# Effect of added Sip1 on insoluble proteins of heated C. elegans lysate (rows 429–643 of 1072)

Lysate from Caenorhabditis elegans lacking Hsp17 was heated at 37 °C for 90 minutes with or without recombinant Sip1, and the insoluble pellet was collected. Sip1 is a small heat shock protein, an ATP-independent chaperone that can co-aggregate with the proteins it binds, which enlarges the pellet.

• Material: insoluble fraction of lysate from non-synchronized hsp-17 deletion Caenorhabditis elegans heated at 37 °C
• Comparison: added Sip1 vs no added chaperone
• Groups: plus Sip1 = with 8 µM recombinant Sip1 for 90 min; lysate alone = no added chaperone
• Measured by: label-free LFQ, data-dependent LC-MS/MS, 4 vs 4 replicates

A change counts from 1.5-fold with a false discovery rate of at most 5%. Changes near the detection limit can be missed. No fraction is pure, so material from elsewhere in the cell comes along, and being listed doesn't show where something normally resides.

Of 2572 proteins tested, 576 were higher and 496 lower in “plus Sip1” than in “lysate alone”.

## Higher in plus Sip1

| gene | protein id | description | fold | same direction in |
| --- | --- | --- | --- | --- |
| rpoa-2 | Q27493 | DNA-directed RNA polymerase I subunit RPA2 homolog | 3.1× | 4/4 |
| F25B5.6 | Q09509 | Putative folylpolyglutamate synthase | 3.1× | 4/4 |
| C55A6.7 | P90781 | DeHydrogenases, Short chain | 3.1× | 4/4 |
| pak-1 | Q17850 | Serine/threonine-protein kinase pak-1 | 3× | 4/4 |
| tpp-2 | Q09541 | Tripeptidyl-peptidase 2 | 3× | 4/4 |
| ipmk-1 | O62519 | Kinase | 3× | 4/4 |
| C06A6.4 | Q17686 | N-acyl-L-amino-acid amidohydrolase | 3× | 4/4 |
| bigr-1 | O17860 | HAD family phosphatase | 3× | 4/4 |
| C31H5.6 | B3WFZ3 | BAAT/acyl-CoA thioester hydrolase protein | 3× | 4/4 |
| CELE_F38B6.4 | Q20143 | Trifunctional purine biosynthetic protein adenosine-3 | 3× | 4/4 |
| larp-1 | D5MCN2 | La-related protein 1 | 2.9× | 4/4 |
| arrd-14 | O17983 | Arrestin_C domain-containing protein | 2.9× | 4/4 |
| cytb-5.1 | Q93315 | Cytochrome b5 heme-binding domain-containing protein | 2.9× | 4/4 |
| snr-6 | Q9XTU6 | Probable small nuclear ribonucleoprotein E | 2.9× | 4/4 |
| lin-38 | O45950 | C2H2-type domain-containing protein | 2.9× | 4/4 |
| mrp-5 | G5EE72 | Multidrug resistance-associated protein 5 | 2.9× | 4/4 |
| ipgm-1 | G5EFZ1 | 2,3-bisphosphoglycerate-independent phosphoglycerate mutase | 2.9× | 4/4 |
| flad-1 | Q22017 | Probable FAD synthase | 2.9× | 4/4 |
| ogdh-1 | O61199 | 2-oxoglutarate dehydrogenase, mitochondrial | 2.9× | 4/4 |
| snr-4 | Q18786 | Probable small nuclear ribonucleoprotein Sm D2 | 2.9× | 4/4 |
| glrx-21 | Q9N4P2 | Glutaredoxin domain-containing protein | 2.9× | 4/4 |
| rad-8 | Q4W4Z2 | Reticulon-4-interacting protein 1, mitochondrial | 2.9× | 4/4 |
| F26H9.5 | P91856 | Probable phosphoserine aminotransferase | 2.9× | 4/4 |
| CELE_T16G1.9 | Q9U367 | ANK_REP_REGION domain-containing protein | 2.9× | 4/4 |
| CELE_Y65B4A.8 | Q9BL56 | CTP_transf_like domain-containing protein | 2.8× | 4/4 |
| smk-1 | H2KYN6 | SMK-1 domain-containing protein | 2.8× | 4/4 |
| npp-3 | Q21436 | Nuclear Pore complex Protein | 2.8× | 4/4 |
| tdo-2 | Q09474 | Tryptophan 2,3-dioxygenase | 2.8× | 4/4 |
| ufm-1 | P34661 | Ubiquitin-fold modifier 1 | 2.8× | 4/4 |
| acox-3 | Q20992 | Acyl-coenzyme A oxidase acox-3 | 2.8× | 4/4 |
| vha-16 | Q95YD5 | V-type proton ATPase subunit | 2.8× | 4/4 |
| pmt-1 | Q23552 | Phosphoethanolamine N-methyltransferase 1 | 2.8× | 4/4 |
| nfs-1 | O61741 | Cysteine desulfurase, mitochondrial | 2.8× | 4/4 |
| lis-1 | Q9NDC9 | Lissencephaly-1 homolog | 2.8× | 4/4 |
| clec-87 | Q9XVS3 | C-type lectin domain-containing protein 87 | 2.8× | 4/4 |
| aly-3 | Q21559 | FoP_duplication domain-containing protein | 2.8× | 4/4 |
| cbs-1 | G5EFH8 | Cystathionine beta-synthase cbs-1 | 2.8× | 4/4 |
| cchl-1 | P53703 | Probable holocytochrome-c-type synthase | 2.7× | 4/4 |
| cgr-1 | Q22824 | CRAL/TRIO and GOLD domain suppressor of activated Ras | 2.7× | 4/4 |
| csn-4 | Q9N359 | COP9 signalosome complex subunit 4 | 2.7× | 4/4 |
| dcs-1 | G5EFS4 | m7GpppX diphosphatase | 2.7× | 4/4 |
| F54C8.7 | P34445 | Uncharacterized protein F54C8.7 | 2.7× | 4/4 |
| CELE_W01A11.1 | Q23068 | Epoxide hydrolase | 2.7× | 4/4 |
| tba-2 | P34690 | Tubulin alpha-2 chain | 2.7× | 4/4 |
| uggt-1 | Q9GPA0 | UDP-Glucose Glycoprotein glucosylTransferase | 2.7× | 4/4 |
| cox-6b | Q9BL34 | Cytochrome OXidase assembly protein | 2.7× | 4/4 |
| klp-12 | G5EGS3 | Kinesin-like protein klp-12 | 2.7× | 4/4 |
| arx-3 | Q9U1R7 | Actin-related protein 2/3 complex subunit | 2.7× | 4/4 |
| mpc-1 | Q21828 | Probable mitochondrial pyruvate carrier 1 | 2.7× | 4/4 |
| SRP54 | G5EE80 | Signal recognition particle 54 kDa protein | 2.7× | 4/4 |
| CELE_T12G3.4 | Q22437 | Adipocyte plasma membrane-associated protein | 2.6× | 4/4 |
| fre-1 | G5EGH9 | NADPH-dependent diflavin oxidoreductase 1 | 2.6× | 4/4 |
| pod-1 | G5EDS2 | Coronin-7 | 2.6× | 4/4 |
| CELE_K04C2.2 | Q21210 | DNA polymerase V | 2.6× | 4/4 |
| CELE_T12A2.1 | Q22419 | Probable imidazolonepropionase | 2.6× | 4/4 |
| CELE_Y71H10B.1 | Q9TZC8 | Cytosolic purine 5'-nucleotidase | 2.6× | 4/4 |
| srp-6 | G5EFH4 | SERPIN domain-containing protein | 2.6× | 4/4 |
| C53H9.2 | O01826 | CP-type G domain-containing protein | 2.6× | 4/4 |
| ttn-1 | G4SLH0 | Titin homolog | 2.6× | 4/4 |
| pbs-3 | Q23237 | Proteasome subunit beta type-3 | 2.6× | 4/4 |
| dpy-11 | G5EC91 | Thioredoxin domain-containing protein | 2.6× | 4/4 |
| CELE_Y69A2AR.16 | Q95XI7 | Exportin-4 | 2.6× | 4/4 |
| let-413 | O61967 | Protein Scribble homolog let-413 | 2.6× | 4/4 |
| C41G7.9 | B3WFW9 | TspO/MBR family protein | 2.6× | 4/4 |
| adh-1 | Q17334 | Alcohol dehydrogenase 1 | 2.6× | 4/4 |
| lntl-1 | H2KYP1 | LIN-24 (Twenty-four) Like | 2.6× | 4/4 |
| CELE_T12B3.3 | Q9UAW8 | GP-PDE domain-containing protein | 2.6× | 4/4 |
| cpf-1 | Q19864 | WD_REPEATS_REGION domain-containing protein | 2.6× | 4/4 |
| C51E3.9 | Q8MQ99 | Methyltransf_11 domain-containing protein | 2.6× | 4/4 |
| C34C12.8 | Q18421 | GrpE protein homolog, mitochondrial | 2.5× | 4/4 |
| nmrk-1 | P91500 | Molybdopterin synthase catalytic subunit | 2.5× | 4/4 |
| pycr-1 | Q21544 | Pyrroline-5-carboxylate reductase | 2.5× | 4/4 |
| rpc-2 | Q27492 | DNA-directed RNA polymerase subunit beta | 2.5× | 4/4 |
| cest-25 | Q9BL43 | COesterase domain-containing protein | 2.5× | 4/4 |
| lon-8 | G5EGH7 | Protein lon-8 | 2.5× | 4/4 |
| mrpl-37 | O18199 | Mitochondrial Ribosomal Protein, Large | 2.5× | 4/4 |
| emb-5 | P34703 | Suppressor of Ty 6 homolog | 2.5× | 4/4 |
| clec-266 | Q7Z121 | C-type lectin domain-containing protein | 2.5× | 4/4 |
| mrps-17 | Q11189 | Small ribosomal subunit protein uS17m | 2.5× | 4/4 |
| tofu-6 | Q09293 | Embryonic developmental protein tofu-6 | 2.5× | 4/4 |
| CELE_Y16B4A.2 | K8ESM2 | Carboxypeptidase | 2.5× | 4/4 |
| mon-2 | Q19338 | Monensin-resistant homolog 2 | 2.5× | 4/4 |
| fahd-1 | P34673 | Oxaloacetate tautomerase fahd-1, mitochondrial | 2.5× | 4/4 |
| gars-1 | Q10039 | Glycine--tRNA ligase | 2.5× | 4/4 |
| phy-2 | Q20065 | Prolyl 4-hydroxylase subunit alpha-2 | 2.5× | 4/4 |
| apy-1 | Q19202 | Apyrase apy-1 | 2.5× | 4/4 |
| B0272.4 | P41942 | Uncharacterized protein B0272.4 | 2.5× | 4/4 |
| drr-2 | O45781 | RRM domain-containing protein | 2.5× | 4/4 |
| deps-1 | Q9N303 | P-granule-associated protein deps-1 | 2.4× | 4/4 |
| grld-1 | H2KYB8 | Glutamate Receptor Level Decreased | 2.4× | 4/4 |
| C23G10.8 | Q9GYR5 | DUF1768 domain-containing protein | 2.4× | 4/4 |
| teg-4 | O44985 | CPSF_A domain-containing protein | 2.4× | 4/4 |
| gana-1 | Q21801 | Alpha-galactosidase | 2.4× | 4/4 |
| maoc-1 | Q19058 | MAO-C-like dehydratase domain | 2.4× | 4/4 |
| ddi-1 | Q17569 | Protein DDI1 homolog 1 | 2.4× | 4/4 |
| mlcd-1 | Q20048 | MaLonyl CoA Decarboxylase | 2.4× | 4/4 |
| prp-8 | P34369 | Pre-mRNA-splicing factor 8 homolog | 2.4× | 4/4 |
| bcmo-2 | Q9TXT9 | Beta-Carotene 15,15-MonoOxygenase | 2.4× | 4/4 |
| dylt-1 | Q19416 | DYnein Light chain (Tctex type) | 2.4× | 4/4 |
| ucr-2.3 | Q9TZ33 | Peptidase_M16 domain-containing protein | 2.4× | 4/4 |
| CELE_Y41D4A.5 | Q95Y26 | Tyrosine-protein phosphatase | 2.4× | 4/4 |
| CELE_F49D11.10 | A7DT40 | WD_REPEATS_REGION domain-containing protein | 2.4× | 4/4 |
| sid-3 | Q10925 | Tyrosine-protein kinase sid-3 | 2.4× | 3/3 |
| cpr-6 | P43510 | Cathepsin B-like cysteine proteinase 6 | 2.4× | 4/4 |
| fmo-1 | G5EDP6 | Dimethylaniline monooxygenase | 2.4× | 4/4 |
| C27A7.5 | A5Z2U6 | Asparaginase | 2.4× | 4/4 |
| rack-1 | Q21215 | Small ribosomal subunit protein RACK1 | 2.4× | 4/4 |

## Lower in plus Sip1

| gene | accession | protein | fold | same direction in |
| --- | --- | --- | --- | --- |
| CELE_Y71F9AL.9 | Q9N4I3 | CUE domain-containing protein | 2.3× | 4/4 |
| pes-4 | Q95Y67 | Patterned Expression Site | 2.2× | 4/4 |
| dve-1 | Q86MI0 | Homeobox protein dve-1 | 2.2× | 4/4 |
| CELE_F52A8.1 | Q20637 | Uncharacterized protein | 2.2× | 4/4 |
| mpst-3 | Q9XTW9 | Sulfurtransferase | 2.2× | 4/4 |
| vpr-1 | O44782 | Major sperm protein | 2.2× | 4/4 |
| K12H4.5 | P34526 | Uncharacterized protein K12H4.5 | 2.2× | 4/4 |
| nmy-1 | A0A5E4LXR0 | Non-muscle MYosin | 2.2× | 4/4 |
| pinn-1 | Q9N492 | Peptidyl-prolyl cis-trans isomerase | 2.2× | 4/4 |
| pmk-3 | O44514 | Mitogen-activated protein kinase pmk-3 | 2.2× | 4/4 |
| hsp-6 | P11141 | Heat shock protein hsp-6 | 2.2× | 4/4 |
| ctr-9 | Q03560 | RNA polymerase-associated protein CTR9 | 2.2× | 4/4 |
| madd-3 | G5EDB2 | Probable dual specificity protein kinase madd-3 | 2.2× | 3/3 |
| sax-7 | Q4PIU9 | Fibronectin type-III domain-containing protein | 2.2× | 4/4 |
| lbp-6 | O01812 | Fatty acid-binding protein homolog 6 | 2.2× | 4/4 |
| eif-2A | Q19052 | Eukaryotic translation initiation factor 2A | 2.2× | 4/4 |
| cox-4 | Q9U329 | Cytochrome OXidase assembly protein | 2.2× | 4/4 |
| F27D4.1 | Q93615 | Probable electron transfer flavoprotein subunit alpha, mitochondrial | 2.2× | 4/4 |
| tag-225 | Q21265 | Putative metalloproteinase inhibitor tag-225 | 2.2× | 3/3 |
| htz-1 | Q27511 | Histone H2A.V | 2.2× | 4/4 |
| mca-1 | G5EFR6 | Plasma membrane calcium-transporting ATPase mca-1 | 2.2× | 4/4 |
| ceeh-1 | G5EBI4 | Epoxide hydrolase 1 | 2.2× | 4/4 |
| atad-3 | Q20748 | ATPase family AAA domain-containing protein 3 | 2.2× | 4/4 |
| CELE_Y51H1A.3 | Q9XWJ6 | NADH dehydrogenase [ubiquinone] 1 beta subcomplex subunit 8, mitochondrial | 2.2× | 4/4 |
| nbet-1 | G5EEU1 | BET1 homolog | 2.2× | 4/4 |
| rnp-4 | Q21832 | RNA-binding protein rnp-4 | 2.2× | 3/3 |
| emr-1 | O01971 | Emerin homolog 1 | 2.1× | 4/4 |
| sup-26 | D5MCQ1 | SUPpressor | 2.1× | 4/4 |
| unc-97 | P50464 | LIM domain-containing protein unc-97 | 2.1× | 4/4 |
| cogc-6 | Q21270 | Conserved oligomeric Golgi complex subunit 6 | 2.1× | 4/4 |
| cpn-3 | O01542 | Calponin-homology (CH) domain-containing protein | 2.1× | 4/4 |
| ftt-2 | Q20655 | 14-3-3-like protein 2 | 2.1× | 4/4 |
| rmd-3 | Q17510 | Regulator of Microtubule Dynamics | 2.1× | 4/4 |
| par-1 | Q9TW45 | Serine/threonine-protein kinase par-1 | 2.1× | 4/4 |
| T05G5.5 | P34558 | Uncharacterized protein T05G5.5 | 2.1× | 2/2 |
| atg-16.1 | Q19124 | Autophagic-related protein 16.1 | 2.1× | 4/4 |
| mct-3 | Q93896 | MFS domain-containing protein | 2.1× | 4/4 |
| rnp-3 | Q21323 | RNP (RRM RNA binding domain) containing | 2.1× | 4/4 |
| mdh-1 | Q9UAV5 | Malate dehydrogenase, cytoplasmic | 2.1× | 4/4 |
| pqn-24 | O01876 | Prion-like-(Q/N-rich)-domain-bearing protein | 2.1× | 4/4 |
| B0491.5 | Q17512 | Complex I-B14.7 | 2.1× | 4/4 |
| sap-49 | Q09442 | Splicing factor 3B subunit 4 | 2.1× | 4/4 |
| gmpr-1 | O16294 | GMP reductase | 2.1× | 4/4 |
| istr-1 | G5EDV6 | IST1 homolog | 2.1× | 4/4 |
| sup-1 | Q9XWU2 | Protein SUP-1 | 2.1× | 4/4 |
| ZK673.2 | Q09629 | Probable adenylate kinase isoenzyme ZK673.2 | 2.1× | 4/4 |
| rheb-1 | P34443 | GTP-binding protein Rheb homolog 1 | 2.1× | 4/4 |
| CELE_T23E7.2 | Q8MXJ1 | Aggrecan core protein | 2.1× | 4/4 |
| gfi-1 | Q94246 | GEI-4 (Four) Interacting protein | 2.1× | 4/4 |
| vem-1 | Q7YZW5 | Protein vem-1 | 2.1× | 4/4 |
| ncl-1 | P34611 | B-box type zinc finger protein ncl-1 | 2.1× | 4/4 |
| nduf-2.2 | Q22800 | Complex I-49kD | 2.1× | 2/2 |
| alp-1 | G5EFL5 | ALP/Enigma encoding | 2.1× | 4/4 |
| dnj-11 | Q94216 | DnaJ homolog subfamily C member 2 | 2.1× | 4/4 |
| CELE_ZC373.2 | Q23258 | Secreted protein | 2.1× | 4/4 |
| nmy-2 | G5EBY3 | Non-muscle MYosin | 2.1× | 4/4 |
| cla-1 | W6RTA4 | Protein clarinet | 2.1× | 4/4 |
| CELE_F55D12.2 | Q20833 | CRAL-TRIO domain-containing protein | 2× | 4/4 |
| mrpl-38 | Q9BL86 | Mitochondrial Ribosomal Protein, Large | 2× | 4/4 |
| hsp-4 | P20163 | Endoplasmic reticulum chaperone BiP homolog | 2× | 4/4 |
| F21D5.5 | Q19683 | Uncharacterized protein F21D5.5 | 2× | 4/4 |
| cyn-16 | Q9XXI7 | PPIase cyclophilin-type domain-containing protein | 2× | 4/4 |
| C44B7.7 | Q18596 | Gamma-glutamylcyclotransferase | 2× | 4/4 |
| mct-6 | O17328 | MFS domain-containing protein | 2× | 4/4 |
| art-1 | Q9N5Y2 | Probable very-long-chain enoyl-CoA reductase art-1 | 2× | 4/4 |
| unc-26 | G5ECL2 | Synaptojanin | 2× | 4/4 |
| stam-1 | O01498 | Signal transducing adapter molecule 1 | 2× | 4/4 |
| mrps-16 | Q10129 | Small ribosomal subunit protein bS16m | 2× | 4/4 |
| cogc-1 | G5EE66 | Conserved oligomeric Golgi complex subunit 1 | 2× | 4/4 |
| hsp-16.1 | P34696 | Heat shock protein Hsp-16.1/Hsp-16.11 | 2× | 4/4 |
| CELE_H04M03.3 | Q9TYR0 | DeHydrogenases, Short chain | 2× | 4/4 |
| CELE_F59E12.1 | O01905 | Bromo domain-containing protein | 2× | 4/4 |
| CELE_K09G1.1 | Q95ZR6 | MARVEL domain-containing protein | 2× | 4/4 |
| selt-1.1 | Q9U3N5 | Thioredoxin reductase-like selenoprotein T homolog selt-1.1 | 2× | 4/4 |
| CELE_Y38C1AA.1 | Q8MXT2 | PlsC domain-containing protein | 2× | 4/4 |
| ebp-1 | Q9GRZ1 | Microtubule End Binding Protein | 2× | 4/4 |
| mca-3 | Q95XP6 | Calcium-transporting ATPase | 2× | 4/4 |
| fln-1 | D0IMZ5 | FiLamiN (Actin binding protein) homolog | 2× | 4/4 |
| apd-3 | O16637 | AP-3 complex subunit delta | 2× | 4/4 |
| lgg-3 | Q10931 | Ubiquitin-like protein atg-12 | 2× | 4/4 |
| 4D656 | G5EBI0 | Endoplasmic reticulum transmembrane protein | 2× | 4/4 |
| F44E2.8 | P34438 | Uncharacterized protein F44E2.8 | 2× | 4/4 |
| rpl-36 | P49181 | Large ribosomal subunit protein eL36 | 2× | 4/4 |
| mrps-11 | Q23155 | Mitochondrial Ribosomal Protein, Small | 2× | 4/4 |
| phb-1 | Q9BKU4 | Mitochondrial prohibitin complex protein 1 | 2× | 4/4 |
| ZK686.3 | P34669 | Probable dolichyl-diphosphooligosaccharide--protein glycosyltransferase subunit 3 | 2× | 4/4 |
| alh-6 | G5EC31 | Multifunctional fusion protein | 2× | 4/4 |
| lin-33 | Q9TYQ5 | Ras-associating domain-containing protein | 2× | 4/4 |
| srpa-72 | P91240 | Signal recognition particle subunit SRP72 | 2× | 4/4 |
| faah-3 | O45089 | Amidase domain-containing protein | 2× | 4/4 |
| nep-22 | Q22763 | NEPrilysin metallopeptidase family | 2× | 4/4 |
| tag-123 | O17388 | Transmembrane 9 superfamily member | 2× | 4/4 |
| rfc-4 | P53016 | Replication factor C subunit 4 | 1.9× | 4/4 |
| ddx-23 | Q95QN2 | RNA helicase | 1.9× | 4/4 |
| rrsr-1 | Q9XVT0 | Ribosome biogenesis regulatory protein homolog | 1.9× | 4/4 |
| CELE_T22B7.7 | Q23044 | HotDog ACOT-type domain-containing protein | 1.9× | 4/4 |
| rpl-28 | Q21930 | Large ribosomal subunit protein eL28 | 1.9× | 4/4 |
| mca-2 | Q9TYP9 | Calcium-transporting ATPase | 1.9× | 4/4 |
| CELE_T12D8.5 | O45783 | Secreted protein | 1.9× | 3/3 |
| kdp-1 | Q95PZ1 | KASH (Klarsicht/ANC-1/Syne Homology) Domain Protein | 1.9× | 4/4 |
| txl-1 | G5EES9 | ThioredoXin-Like | 1.9× | 4/4 |
| epg-3 | Q9XWU8 | Ectopic P granules protein 3 | 1.9× | 4/4 |
| enpl-1 | Q22235 | Endoplasmin homolog | 1.9× | 4/4 |
| CELE_T09B4.5 | O02155 | Uncharacterized protein | 1.9× | 4/4 |
| ccct-1 | Q9U2M8 | Coiled-coil and C2 domain-containing protein 1-like | 1.9× | 4/4 |
| CELE_F40A3.2 | O16265 | EGF-like domain-containing protein | 1.9× | 4/4 |
| lem-2 | Q9XTB5 | LEM protein 2 | 1.9× | 4/4 |
| wago-4 | O62275 | Argonaute protein wago-4 | 1.9× | 4/4 |